Chlorocebus sabaeus GPHN Molybdopterin molybdenumtransferase

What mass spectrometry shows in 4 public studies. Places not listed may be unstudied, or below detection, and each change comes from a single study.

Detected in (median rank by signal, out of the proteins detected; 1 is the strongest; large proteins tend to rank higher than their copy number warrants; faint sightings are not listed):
• Vero E6 cells | rank 1300 of 5100 (2 studies, 1200 to 1400)
• Vero E6 cells (Chlorocebus sabaeus with Severe acute respiratory syndrome coronavirus 2) | rank 1600 of 4400 (3 studies, 1400 to 2800)
• COS-7 cells | rank 2500 of 7900 (1 study)